# Os10g0470900 (Os10g0470900 protein) in Oryza sativa

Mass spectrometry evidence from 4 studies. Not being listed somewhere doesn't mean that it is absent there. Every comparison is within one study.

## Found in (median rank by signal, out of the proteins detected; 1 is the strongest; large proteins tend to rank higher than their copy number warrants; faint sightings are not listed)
- cultured cells; #590 of 1900 (1 study)
- seed; #3200 of 6000 (1 study)
- leaf; #4000 of 7800 (3 studies, 2400 to 6300)

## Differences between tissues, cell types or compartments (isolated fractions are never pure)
- seed vs leaf, in Oryza sativa: 1.6× lower (n=3)